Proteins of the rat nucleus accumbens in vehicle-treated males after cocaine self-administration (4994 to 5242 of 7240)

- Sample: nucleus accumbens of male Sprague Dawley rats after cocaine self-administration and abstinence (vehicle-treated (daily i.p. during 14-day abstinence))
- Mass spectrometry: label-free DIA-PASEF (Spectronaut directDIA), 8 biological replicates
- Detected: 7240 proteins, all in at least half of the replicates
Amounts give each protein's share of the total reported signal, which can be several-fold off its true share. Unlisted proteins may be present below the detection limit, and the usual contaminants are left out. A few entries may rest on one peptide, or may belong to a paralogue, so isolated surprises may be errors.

| Rank | Symbol | Description | Amount (ppm) |
| --- | --- | --- | --- |
| 4994 | Yy1 | YY1 transcription factor | 28 |
| 4995 | Ksr2 | Kinase suppressor of ras 2 | 28 |
| 4996 | Pcsk1n | ProSAAS | 28 |
| 4997 | ENSRNOG00000066755 | Heterogeneous nuclear ribonucleoprotein F | 28 |
| 4998 | Scaper | S-phase cyclin A-associated protein in the ER | 28 |
| 4999 | Cdc23 | Cell division cycle 23 | 28 |
| 5000 | Dcaf8 | DDB1- and CUL4-associated factor 8 | 28 |
| 5001 | Igsf9b | Protein turtle homolog B | 28 |
| 5002 | Tpbg | Trophoblast glycoprotein | 28 |
| 5003 | Trappc13 | Trafficking protein particle complex subunit 13 | 28 |
| 5004 | Crp | C-reactive protein | 28 |
| 5005 | Kiaa1549 | Similar to KIAA1549 protein | 28 |
| 5006 | Thbs1 | Thrombospondin 1 | 28 |
| 5007 | Nol6 | Nucleolar protein 6 | 28 |
| 5008 | LOC100910754 | Septin | 28 |
| 5009 | Tbl2 | Transducin (beta)-like 2 | 28 |
| 5010 | Cog4 | Conserved oligomeric Golgi complex subunit 4 | 28 |
| 5011 | Galc | Galactocerebrosidase | 28 |
| 5012 | Map4k5 | Mitogen-activated protein kinase kinase kinase kinase | 28 |
| 5013 | Gar1 | H/ACA ribonucleoprotein complex subunit 1 | 28 |
| 5014 | Mrpl10 | Large ribosomal subunit protein uL10m | 28 |
| 5015 | Vps37b | VPS37B subunit of ESCRT-I | 28 |
| 5016 | Pfdn1 | Prefoldin subunit 1 | 28 |
| 5017 | Nhlrc2 | NHL repeat containing 2 | 28 |
| 5018 | Lipt1 | Lipoyltransferase 1 | 28 |
| 5019 | Ankle2 | Ankyrin repeat and LEM domain-containing protein 2 | 28 |
| 5020 | Hspa1l | Heat shock 70 kDa protein 1-like | 28 |
| 5021 | Ptp4a1 | Protein tyrosine phosphatase type IVA 1 | 28 |
| 5022 | Retreg3 | Fam134c protein | 28 |
| 5023 | Fbxl17l1 | Similar to RIKEN cDNA B630019K06 | 28 |
| 5024 | Cnot9 | CCR4-NOT transcription complex subunit 9 | 28 |
| 5025 | Lsm14a | LSM14A mRNA processing body assembly factor | 28 |
| 5026 | Slc20a1 | Sodium-dependent phosphate transporter 1 | 28 |
| 5027 | Tmem100 | Transmembrane protein 100 | 27 |
| 5028 | Dguok | Deoxyguanosine kinase | 27 |
| 5029 | Nudt8 | Nudix hydrolase 8 | 27 |
| 5030 | Trim36 | Tripartite motif-containing 36 | 27 |
| 5031 | Prpf38a | Pre-mRNA-splicing factor 38A | 27 |
| 5032 | Ppie | Peptidyl-prolyl cis-trans isomerase E | 27 |
| 5033 | Clec2l | C-type lectin domain family 2 member L | 27 |
| 5034 | Exosc7 | Ribosomal RNA-processing protein 42 | 27 |
| 5035 | Sergef | Secretion regulating guanine nucleotide exchange factor | 27 |
| 5036 | Ganc | Glucosidase, alpha | 27 |
| 5037 | Zfp330 | Zinc finger protein 330 | 27 |
| 5038 | Gch1 | GTP cyclohydrolase 1 | 27 |
| 5039 | Mios | Meiosis regulator for oocyte development | 27 |
| 5040 | Faah | Fatty-acid amide hydrolase 1 | 27 |
| 5041 | Ift122 | Intraflagellar transport protein 122 homolog | 27 |
| 5042 | Celf1 | CUGBP Elav-like family member 1 | 27 |
| 5043 | Csdc2 | Cold shock domain-containing protein C2 | 27 |
| 5044 | Srp19 | Signal recognition particle 19 kDa protein | 27 |
| 5045 | Spock3 | SPARC/osteonectin, cwcv and kazal like domains proteoglycan 3 | 27 |
| 5046 | Ate1 | Arginyl-tRNA--protein transferase 1 | 27 |
| 5047 | Tp53rka | non-specific serine/threonine protein kinase | 27 |
| 5048 | Mrps10 | Small ribosomal subunit protein uS10m | 27 |
| 5049 | Ascc3 | Activating signal cointegrator 1 complex subunit 3 | 27 |
| 5050 | Bbs2 | BBSome complex member BBS2 | 27 |
| 5051 | Ercc4 | ERCC excision repair 4, endonuclease catalytic subunit | 27 |
| 5052 | Zfp37 | Zinc finger protein 37 | 27 |
| 5053 | Iqcb1 | IQ motif containing B1 | 27 |
| 5054 | Celf4 | CUGBP Elav-like family member 4 | 27 |
| 5055 | Myl6bl1 | Myosin light chain 6B | 27 |
| 5056 | Scg5 | Neuroendocrine protein 7B2 | 27 |
| 5057 | Lyn | Tyrosine-protein kinase Lyn | 27 |
| 5058 | Gstm6 | Glutathione S-transferase | 27 |
| 5059 | Rprd1b | Regulation of nuclear pre-mRNA domain-containing protein | 27 |
| 5060 | Chn2 | Chimaerin | 27 |
| 5061 | Kras | GTPase KRas | 27 |
| 5062 | Rabgef1 | RAB guanine nucleotide exchange factor 1 | 27 |
| 5063 | Matk | Megakaryocyte-associated tyrosine-protein kinase | 27 |
| 5064 | Rnf146 | E3 ubiquitin-protein ligase RNF146 | 27 |
| 5065 | Crlf3 | Cytokine receptor-like factor 3 | 27 |
| 5066 | Arhgap5 | Rho GTPase activating protein 5 | 27 |
| 5067 | Aagab | Alpha- and gamma-adaptin-binding protein p34 | 27 |
| 5068 | Nipal3 | NIPA-like domain containing 3 | 27 |
| 5069 | Grb10 | Growth factor receptor-bound protein 10 | 27 |
| 5070 | Cacng4 | Voltage-dependent calcium channel gamma-4 subunit | 27 |
| 5071 | Ehd2 | EH domain-containing protein 2 | 27 |
| 5072 | Pdcl | Phosducin-like protein | 27 |
| 5073 | Smarcd3 | SWI/SNF related, matrix associated, actin dependent regulator of chromatin, subfamily d, member 3 | 27 |
| 5074 | Smcr8 | SMCR8-C9orf72 complex subunit | 27 |
| 5075 | Pelp1 | Proline-, glutamic acid- and leucine-rich protein 1 | 27 |
| 5076 | Phf5a | PHD finger-like domain-containing protein 5A | 27 |
| 5077 | Kcmf1 | E3 ubiquitin-protein ligase KCMF1 | 27 |
| 5078 | Cib1 | Calcium and integrin-binding protein 1 | 27 |
| 5079 | AABR07021573.2 | Actin, cytoplasmic 2 | 27 |
| 5080 | Garnl3 | GTPase activating Rap/RanGAP domain-like 3 | 27 |
| 5081 | Ldhd | D-lactate dehydrogenase (cytochrome) | 27 |
| 5082 | Mkrn1 | RING-type E3 ubiquitin transferase | 27 |
| 5083 | Enpep | Glutamyl aminopeptidase | 27 |
| 5084 | Unc45a | Protein unc-45 homolog A | 27 |
| 5085 | Tbc1d22a | TBC1 domain family, member 22a | 27 |
| 5086 | Tbc1d9b | TBC1 domain family member 9B | 27 |
| 5087 | Vkorc1 | Vitamin K epoxide reductase complex subunit 1 | 27 |
| 5088 | Kbtbd2 | Kelch repeat and BTB domain containing 2 | 27 |
| 5089 | ENSRNOG00000066746 | Glyceraldehyde-3-phosphate dehydrogenase | 27 |
| 5090 | Itih1 | Inter-alpha-trypsin inhibitor heavy chain H1 | 27 |
| 5091 | Kcnj2 | Inward rectifier potassium channel 2 | 27 |
| 5092 | Qng1 | Queuosine 5'-phosphate N-glycosylase/hydrolase | 27 |
| 5093 | Tnrc6b | Trinucleotide repeat containing adaptor 6B | 27 |
| 5094 | Pnma8b | PNMA family member 8B | 27 |
| 5095 | Tram1 | Translocating chain-associated membrane protein 1 | 27 |
| 5096 | Tmpo | Lamina-associated polypeptide 2, isoform beta | 27 |
| 5097 | Cic | Capicua transcriptional repressor | 27 |
| 5098 | R3hdm1 | R3H domain containing 1 | 27 |
| 5099 | Akap9 | A-kinase anchoring protein 9 | 27 |
| 5100 | Mcee | Methylmalonyl CoA epimerase | 27 |
| 5101 | Mzt2b | Mitotic spindle organizing protein 2B | 27 |
| 5102 | Dpcd | Protein DPCD | 27 |
| 5103 | Maged1 | Melanoma-associated antigen D1 | 27 |
| 5104 | Ctsh | Pro-cathepsin H | 27 |
| 5105 | Banf1 | Barrier-to-autointegration factor | 27 |
| 5106 | Ubr2 | E3 ubiquitin-protein ligase | 27 |
| 5107 | Pcbp3 | Poly(rC) binding protein 3 | 27 |
| 5108 | Smim8 | Small integral membrane protein 8 | 27 |
| 5109 | Sec11c | Signal peptidase complex catalytic subunit SEC11C | 27 |
| 5110 | Dennd6b | DENN domain containing 6B | 27 |
| 5111 | Klhl13 | Kelch-like family member 13 | 27 |
| 5112 | Smarcd1 | SWI/SNF related, matrix associated, actin dependent regulator of chromatin, subfamily d, member 1 | 27 |
| 5113 | Uqcc4 | Ubiquinol-cytochrome c reductase complex assembly factor 4 | 27 |
| 5114 | Csnk1g2 | Casein kinase I isoform gamma-2 | 27 |
| 5115 | Metap1 | Methionine aminopeptidase | 27 |
| 5116 | Cldn12 | Claudin 12 | 26 |
| 5117 | Sf3b6 | Splicing factor 3B, subunit 6 | 26 |
| 5118 | Cdh10 | Cadherin 10 | 26 |
| 5119 | Ppia | Peptidyl-prolyl cis-trans isomerase | 26 |
| 5120 | C1qa | Complement C1q subcomponent subunit A | 26 |
| 5121 | Mad1l1 | Mitotic arrest deficient 1 like 1 | 26 |
| 5122 | Pja2 | E3 ubiquitin-protein ligase Praja-2 | 26 |
| 5123 | Zmym3 | Zinc finger MYM-type containing 3 | 26 |
| 5124 | Tm9sf4 | Transmembrane 9 superfamily member 4 | 26 |
| 5125 | Gdpd5 | Glycerophosphodiester phosphodiesterase domain containing 5 | 26 |
| 5126 | Ctnna3 | Catenin alpha 3 | 26 |
| 5127 | Ralbp1 | RalA binding protein 1 | 26 |
| 5128 | Lrtm2 | Leucine-rich repeats and transmembrane domains 2 | 26 |
| 5129 | Asic2 | Acid-sensing ion channel 2 | 26 |
| 5130 | Slc24a3 | Sodium/potassium/calcium exchanger 3 | 26 |
| 5131 | Wac | WW domain-containing adaptor with coiled-coil | 26 |
| 5132 | Bcap29 | B-cell receptor-associated protein | 26 |
| 5133 | Exosc2 | Exosome component 2 | 26 |
| 5134 | Ipo13 | Importin-13 | 26 |
| 5135 | Lgals5 | Galectin-5 | 26 |
| 5136 | Tbc1d7 | TBC1 domain family member 7 | 26 |
| 5137 | Magi3 | Membrane-associated guanylate kinase, WW and PDZ domain-containing protein 3 | 26 |
| 5138 | Naa50 | N-alpha-acetyltransferase 50 | 26 |
| 5139 | Ptbp1 | Polypyrimidine tract-binding protein 1 | 26 |
| 5140 | Far1 | Fatty acyl-CoA reductase | 26 |
| 5141 | Edc4 | Enhancer of mRNA-decapping protein 4 | 26 |
| 5142 | Cbln4 | Cerebellin 4 precursor | 26 |
| 5143 | Jpt1 | Jupiter microtubule associated homolog 1 | 26 |
| 5144 | Gbp2 | Guanylate-binding protein 2 | 26 |
| 5145 | Gmppa | Mannose-1-phosphate guanylyltransferase regulatory subunit alpha | 26 |
| 5146 | Rapgef3 | Rap guanine nucleotide exchange factor 3 | 26 |
| 5147 | Fnta | Protein farnesyltransferase/geranylgeranyltransferase type-1 subunit alpha | 26 |
| 5148 | Afg1l | AFG1-like ATPase | 26 |
| 5149 | Cacna1c | Voltage-dependent L-type calcium channel subunit alpha | 26 |
| 5150 | Nup43 | LOC683983 protein | 26 |
| 5151 | Arhgap33 | Rho GTPase activating protein 33 | 26 |
| 5152 | Bet1 | BET1 homolog | 26 |
| 5153 | Sphkap | A-kinase anchor protein SPHKAP | 26 |
| 5154 | Srpra | SRP receptor subunit alpha | 26 |
| 5155 | Ptpn4 | Tyrosine-protein phosphatase non-receptor type | 26 |
| 5156 | Mkln1 | Muskelin | 26 |
| 5157 | U2surp | U2 snRNP-associated SURP domain containing | 26 |
| 5158 | Ankib1 | RBR-type E3 ubiquitin transferase | 26 |
| 5159 | Spred3 | Sprouty-related, EVH1 domain containing 3 | 26 |
| 5160 | Osgepl1 | tRNA N6-adenosine threonylcarbamoyltransferase, mitochondrial | 26 |
| 5161 | Cfap36 | Cilia- and flagella-associated protein 36 | 26 |
| 5162 | Ring1 | E3 ubiquitin-protein ligase RING1 | 26 |
| 5163 | Ntn1 | Netrin-1 | 26 |
| 5164 | Anapc2 | Anaphase-promoting complex subunit 2 | 26 |
| 5165 | Fitm2 | Fat storage-inducing transmembrane protein 2 | 26 |
| 5166 | Ptprt | protein-tyrosine-phosphatase | 26 |
| 5167 | Evi2a | Ecotropic viral integration site 2A | 26 |
| 5168 | Ablim3 | Actin binding LIM protein family, member 3 | 26 |
| 5169 | Osbpl10 | Oxysterol-binding protein | 26 |
| 5170 | Large1 | LARGE xylosyl- and glucuronyltransferase 1 | 26 |
| 5171 | Mrpl24 | Large ribosomal subunit protein uL24m | 26 |
| 5172 | Ascc2 | Activating signal cointegrator 1 complex subunit 2 | 26 |
| 5173 | Kirrel3 | Kirre like nephrin family adhesion molecule 3 | 26 |
| 5174 | Cwc15 | Spliceosome-associated protein CWC15 homolog | 26 |
| 5175 | Gpalpp1 | GPALPP motifs-containing protein 1 | 26 |
| 5176 | Rnls | Renalase | 26 |
| 5177 | Pfdn5 | Prefoldin subunit 5 | 26 |
| 5178 | Osbpl2 | Oxysterol-binding protein | 26 |
| 5179 | Cyp4x1 | Cytochrome P450 4X1 | 26 |
| 5180 | Kirrel1 | Kin of IRRE-like protein 1 | 26 |
| 5181 | Kiaa0930 | Similar to CG9646-PA | 26 |
| 5182 | Commd5 | COMM domain-containing protein 5 | 26 |
| 5183 | Rlc-a | Myosin regulatory light chain RLC-A | 26 |
| 5184 | Pdk4 | [Pyruvate dehydrogenase (acetyl-transferring)] kinase isozyme 4, mitochondrial | 26 |
| 5185 | Nup58 | Nucleoporin p58/p45 | 26 |
| 5186 | Cyp2d4 | Cytochrome P450 2D4 | 26 |
| 5187 | Ssu72 | RNA polymerase II subunit A C-terminal domain phosphatase SSU72 | 26 |
| 5188 | Kdm3b | Lysine-specific demethylase | 26 |
| 5189 | Dnajc30 | DnaJ (Hsp40) homolog, subfamily C, member 30 | 26 |
| 5190 | Spata1 | Spermatogenesis-associated protein 1 | 26 |
| 5191 | Col6a3 | Collagen type VI alpha 3 chain | 26 |
| 5192 | Srsf9 | Serine/arginine-rich splicing factor 9 | 26 |
| 5193 | Rasd2 | GTP-binding protein Rhes | 26 |
| 5194 | Phykpl | 5-phosphohydroxy-L-lysine phospho-lyase | 26 |
| 5195 | Dcun1d3 | DCN1-like protein 3 | 26 |
| 5196 | Acp2 | Lysosomal acid phosphatase | 26 |
| 5197 | Pycard | PYD and CARD domain containing | 26 |
| 5198 | Moxd1 | Monooxygenase, DBH-like 1 | 26 |
| 5199 | Ttc38 | Tetratricopeptide repeat protein 38 | 26 |
| 5200 | Xpr1 | Solute carrier family 53 member 1 | 26 |
| 5201 | Tpp1 | Tripeptidyl peptidase 1 | 26 |
| 5202 | Grid2 | Glutamate receptor ionotropic, delta-2 | 26 |
| 5203 | Luzp2 | Leucine zipper protein 2 | 26 |
| 5204 | Ccdc9 | InaF-motif containing 1 | 26 |
| 5205 | Haghl | Hydroxyacylglutathione hydrolase-like | 26 |
| 5206 | Oxnad1 | Oxidoreductase NAD-binding domain-containing protein 1 | 26 |
| 5207 | Garem1 | GRB2 associated regulator of MAPK1 subtype 1 | 26 |
| 5208 | Adam9 | ADAM metallopeptidase domain 9 | 26 |
| 5209 | Acox3 | Acyl-coenzyme A oxidase | 26 |
| 5210 | Spata2 | Spermatogenesis-associated protein 2 | 26 |
| 5211 | Chd2 | DNA helicase | 26 |
| 5212 | Coq7 | NADPH-dependent 3-demethoxyubiquinone 3-hydroxylase, mitochondrial | 26 |
| 5213 | Tmsb4x | Thymosin beta-4 | 26 |
| 5214 | Tmed2 | Transmembrane emp24 domain-containing protein 2 | 26 |
| 5215 | Snrnp27 | U4/U6.U5 small nuclear ribonucleoprotein 27 kDa protein | 26 |
| 5216 | Endog | Endonuclease | 26 |
| 5217 | Uqcc1 | Ubiquinol-cytochrome c reductase complex assembly factor 1 | 26 |
| 5218 | Syt9 | Synaptotagmin-9 | 26 |
| 5219 | Hmgcs2 | Hydroxymethylglutaryl-CoA synthase, mitochondrial | 26 |
| 5220 | Nfxl1 | Nuclear transcription factor, X-box binding-like 1 | 25 |
| 5221 | Cdkn1b | Cyclin-dependent kinase inhibitor 1B | 25 |
| 5222 | Cnst | Consortin, connexin sorting protein | 25 |
| 5223 | Szt2 | SZT2 subunit of KICSTOR complex | 25 |
| 5224 | Mef2d | Myocyte-specific enhancer factor 2D | 25 |
| 5225 | Gfm2 | Ribosome-releasing factor 2, mitochondrial | 25 |
| 5226 | Nudt18 | 8-oxo-dGDP phosphatase NUDT18 | 25 |
| 5227 | Pigs | GPI-anchor transamidase component PIGS | 25 |
| 5228 | Dzank1 | Double zinc ribbon and ankyrin repeat-containing protein 1 | 25 |
| 5229 | Reln | Reelin | 25 |
| 5230 | Tmem175 | Endosomal/lysosomal proton channel TMEM175 | 25 |
| 5231 | Ctnnbl1 | Beta-catenin-like protein 1 | 25 |
| 5232 | Ydjc | Carbohydrate deacetylase | 25 |
| 5233 | Aven | Apoptosis and caspase activation inhibitor | 25 |
| 5234 | Mbd3 | Methyl-CpG binding domain protein 3 | 25 |
| 5235 | Sec11a | Signal peptidase complex catalytic subunit SEC11 | 25 |
| 5236 | Abhd4 | Abhydrolase domain containing 4, N-acyl phospholipase B | 25 |
| 5237 | Lman1 | Lectin, mannose-binding, 1 | 25 |
| 5238 | Phkb | Phosphorylase b kinase regulatory subunit | 25 |
| 5239 | Akap8l | A-kinase anchoring protein 8 like | 25 |
| 5240 | Pym1 | PYM homolog 1, exon junction complex associated factor | 25 |
| 5241 | Vps8 | VPS8 subunit of CORVET complex | 25 |
| 5242 | Sytl5 | Synaptotagmin-like protein 5 | 25 |